== Podocalyxin (PODXL), Sus scrofa ==

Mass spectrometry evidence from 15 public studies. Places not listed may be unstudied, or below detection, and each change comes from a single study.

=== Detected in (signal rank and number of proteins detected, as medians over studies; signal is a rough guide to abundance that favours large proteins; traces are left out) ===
  glomerulus | no. 17 of 1400 (1 study)
  lung | no. 600 of 2800 (2 studies, 200 to 1000)
  lung | no. 1500 of 4200 (2 studies, 1400 to 1600)
  lung upper lobe | no. 1700 of 2900 (1 study)
  left ventricle | no. 2200 of 5000 (1 study)
  pancreas | no. 2600 of 6500 (2 studies, 2300 to 3000)
  lung lower lobe | no. 1900 of 3200 (1 study)
  heart left ventricle | no. 2000 of 3500 (1 study)
  left atrium | no. 2500 of 5200 (1 study)
  anterior pituitary cells | no. 2800 of 6400 (1 study)
  pituitary gland | no. 2800 of 6400 (1 study)
  kidney | no. 2100 of 3300 (1 study)
  endometrium | no. 2700 of 5100 (1 study)
  right ventricle | no. 2700 of 5000 (1 study)
  right atrium | no. 3100 of 5200 (1 study)

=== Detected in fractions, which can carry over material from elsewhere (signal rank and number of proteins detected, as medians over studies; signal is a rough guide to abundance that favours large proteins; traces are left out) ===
  seminal plasma, extracellular vesicles | no. 440 of 1700 (1 study)